**Gallus gallus PDP1, PPM-type phosphatase domain-containing protein [A0A3Q2UF31]**

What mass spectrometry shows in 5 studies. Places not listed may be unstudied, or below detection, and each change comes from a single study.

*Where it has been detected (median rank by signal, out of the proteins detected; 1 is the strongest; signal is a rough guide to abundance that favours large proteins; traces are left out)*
- liver: rank 1500 of 5300 (1 study)
- chondrogenic micromass culture: rank 2800 of 5900 (1 study)
- brain: rank 3500 of 6300 (1 study)
- DT40 cells: rank 4000 of 6100 (1 study)

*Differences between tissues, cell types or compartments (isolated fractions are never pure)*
- migrasomes (trypsin) vs cell body — Gallus gallus embryo cells — 1.7x higher (n=2)